**Proteome of a Pseudomonas putida KT2440 PP_3125 regulator deletion compared with wild type, without fluoride**

PP_3125 is a Cro/cI-type transcriptional regulator whose inactivation lets P. putida tolerate more fluoride even without its CrcB fluoride channel. Cells lacking PP_3125 and wild-type cells were grown without added fluoride and harvested at the start of exponential growth for whole-cell label-free proteomics.

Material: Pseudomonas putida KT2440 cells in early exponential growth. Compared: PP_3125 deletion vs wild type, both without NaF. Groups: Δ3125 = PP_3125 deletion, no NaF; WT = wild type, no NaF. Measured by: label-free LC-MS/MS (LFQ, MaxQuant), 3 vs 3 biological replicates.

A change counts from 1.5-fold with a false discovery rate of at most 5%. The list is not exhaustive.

Of 2528 proteins tested, 3 were higher and 1 lower in “Δ3125” than in “WT”.

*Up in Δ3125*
gene name,protein id,protein,fold change,replicates agreeing
PP_2036,Q88L99,Putative 4-hydroxy-tetrahydrodipicolinate synthase,2100-fold,3/3
PP_2037,Q88L98,Putative Aldolase,890-fold,3/3
lhgO,Q88IT9,L-2-hydroxyglutarate oxidase,12-fold,3/3

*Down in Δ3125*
gene name,protein id,protein name,fold change,replicates agreeing
PP_3544,Q88H21,"Transcriptional regulator, GntR family",6.6-fold,2/2

PP_2036 and PP_2037 lie next to the benzoate transporter gene benE-I in a cluster that PP_3125 represses; they are barely detected in wild type, so their very large fold changes reflect near-absence in the control rather than a precise ratio. L-2-hydroxyglutarate oxidase LhgO also rises, and the GntR-family regulator PP_3544 falls.